== Pyridoxamine 5'-phosphate oxidase N-terminal domain-containing protein (SCO0906) in Streptomyces coelicolor ==

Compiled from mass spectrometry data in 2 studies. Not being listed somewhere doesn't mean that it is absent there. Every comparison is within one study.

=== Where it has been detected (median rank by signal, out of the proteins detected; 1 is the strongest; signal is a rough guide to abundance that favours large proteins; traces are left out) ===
cultured cells  rank 540 of 1900 (2 studies, 400 to 670)

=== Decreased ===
strain 2H1I vs wild type — Streptomyces coelicolor colonies grown on SFM agar — 1.8x (n=3)
strain 9H1A vs wild type — Streptomyces coelicolor colonies grown on SFM agar — 2.4x (n=3)